Lipids and lipophilic metabolites in serum of mice on a control diet (positive-mode, late-eluting UPLC-MS)

These measurements come from the serum of C57BL/6 mice kept on a standard diet for three weeks. They served as controls in a study testing whether adding prebiotic galactooligosaccharides to the diet changes gut bacteria and circulating metabolites. This panel captures the less polar compounds, mainly phospholipids, sphingolipids, long-chain acylcarnitines and sterols.

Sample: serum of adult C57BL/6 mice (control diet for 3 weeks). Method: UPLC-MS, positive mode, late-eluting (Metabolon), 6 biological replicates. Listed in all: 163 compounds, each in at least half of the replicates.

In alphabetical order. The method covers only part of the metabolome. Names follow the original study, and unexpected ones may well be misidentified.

2-Aminooctanoic acid; alpha-Tocopherol; beta-Sitosterol: detected in 3 of 6; Bilirubin; Biliverdin; Campesterol; CAR 10:0: detected in 4 of 6; CAR 10:0;OH; CAR 10:1; CAR 12:0; CAR 12:1; CAR 14:0; CAR 14:1 (tentative); CAR 16:0; CAR 16:0;OH; CAR 16:1 (tentative); CAR 17:0 (tentative): detected in 4 of 6; CAR 18:0; CAR 18:1; CAR 18:1;DC (tentative): detected in 4 of 6; CAR 18:1;OH; CAR 18:2 (tentative); CAR 18:3 (tentative); CAR 20:1 (tentative); CAR 20:2 (tentative).
CAR 20:3 (tentative): detected in 5 of 6; CAR 20:4; CAR 24:0 (tentative); CAR 8:0; Cer 18:0;O2/16:0; Cer 18:0;O3/16:0: detected in 5 of 6; Cer 18:1;O2/16:0; Cer 18:2;O2/22:0 (tentative); Cer 38:1;O2 (tentative); Cer 40:2;O2 (tentative): detected in 5 of 6; Cer 42:3;O2 (tentative); Cholesterol; DG 16:0_18:1 (tentative): detected in 4 of 6; DG 16:0_18:2 (tentative); DG 16:1_18:2 (tentative); DG 18:0/20:4 (tentative): detected in 4 of 6; DG 18:1_18:1 (tentative); DG 18:1_18:2; DG 18:1_20:4 (tentative); DG 18:2_18:2 (tentative); DG 18:2_18:3 (tentative); DG 18:2_20:4 (tentative); DG 18:2_22:6 (tentative); DG 34:3 (tentative); Docosahexaenoylcholine.
gamma-Tocopherol or beta-Tocopherol; Heme; HexCer 16:1;O2/24:1 or HexCer 18:1;O2/22:1 (tentative); HexCer 18:1;O2/16:0; HexCer 18:1;O2/18:0: detected in 4 of 6; HexCer 18:2;O2/22:0 (tentative); LacCer 18:1;O2/16:0: detected in 4 of 6; Linoleoylcholine (tentative); LPC 16:0; LPC 16:1 (tentative); LPC 18:0; LPC 18:1; LPC 18:2; LPC 18:3 (tentative); LPC 20:4 (tentative); LPC 24:0; LPC P-16:0 (tentative); LPE 16:0; LPE 18:0; LPE 18:1; LPE 18:2 (tentative); LPE 20:4 (tentative); LPE P-16:0 (tentative); LPE P-18:0 (tentative); LPE P-18:1 (tentative).
Oleoylcholine; Palmitoylcholine; PC 14:0/16:0; PC 14:0/20:4 (tentative); PC 16:0/16:0; PC 16:0/16:1 (tentative); PC 16:0/18:0; PC 16:0/18:1; PC 16:0/18:2; PC 16:0/18:3 (tentative); PC 16:0/20:3 (tentative); PC 16:0/20:4; PC 16:0/22:6; PC 16:1/18:2 (tentative); PC 16:1/18:3 (tentative); PC 18:0/18:1; PC 18:0/18:2 (tentative); PC 18:0/20:4; PC 18:0/22:6; PC 18:1/18:2 (tentative); PC 18:1/22:6 (tentative); PC 18:2/18:2; PC 18:2/18:3 (tentative); PC 18:2/20:4 (tentative); PC P-16:0/16:0 (tentative).
PC P-16:0/18:1 (tentative); PC P-16:0/18:2 (tentative); PC P-16:0/20:4 (tentative); PE 16:0/18:1; PE 16:0/18:2; PE 16:0/20:4 (tentative); PE 16:0/22:6 (tentative); PE 16:0_16:0 (tentative): detected in 4 of 6; PE 18:0/18:1; PE 18:0/18:2 (tentative); PE 18:0/20:4; PE 18:0/22:6 (tentative); PE 18:1/18:2 (tentative); PE 18:1/20:4 (tentative); PE 18:1/22:6 (tentative); PE 18:2/20:4 (tentative); PE 18:2_18:2 (tentative); PE P-16:0/18:1 (tentative); PE P-16:0/18:2 (tentative): detected in 4 of 6; PE P-16:0/20:4 (tentative); PE P-18:0/18:1: detected in 3 of 6; PE P-18:0/18:2 (tentative); PE P-18:0/20:4 (tentative); PI 16:0/18:2; PI 16:0/20:4 (tentative).
PI 18:0/18:2; PI 18:0/20:4; PI 18:1/20:4 (tentative); Retinol; SM 18:0;O2/16:0 (tentative); SM 18:0;O2/22:0 (tentative): detected in 4 of 6; SM 18:1;O2/14:0 or SM 16:1;O2/16:0 (tentative); SM 18:1;O2/16:0;O (tentative); SM 18:1;O2/18:0; SM 18:1;O2/18:1 or SM 18:2;O2/18:0; SM 18:1;O2/22:0 (tentative); SM 18:1;O2/22:1 or SM 18:2;O2/22:0 or SM 16:1;O2/24:1 (tentative); SM 18:1;O2/23:0 (tentative); SM 18:1;O2/24:0; SM 18:1;O2/24:1 or SM 18:2;O2/24:0 (tentative); SM 18:2;O2/16:0 or SM 18:1;O2/16:1 (tentative); SM 18:2;O2/18:1 (tentative): detected in 5 of 6; SM 18:2;O2/23:1 (tentative); SM 18:2;O2/24:2 (tentative); SM 32:2;O2 (tentative): detected in 3 of 6; SM 33:1;O2 (tentative); SM 34:1;O2; SM 35:1;O2; SM 37:1;O2 (tentative); SM 38:1;O2 (tentative).
SM 38:2;O2 (tentative); SM 39:1;O2 (tentative); SM 39:2;O2 (tentative); SM 40:3;O2 (tentative); SM 41:2;O2 (tentative); SM 42:3;O2 (tentative); SPB 16:1;O2 (tentative); Sphingadienine: detected in 4 of 6; Sphinganine; Sphinganine 1-phosphate; Sphingosine; Stearoyl ethanolamide; Stearoylcholine (tentative).

The detected species span the main serum lipid classes, including phosphatidylcholines, sphingomyelins, ceramides, lysophospholipids and long-chain acylcarnitines. The plant sterols campesterol and beta-sitosterol most likely come from the plant-based chow.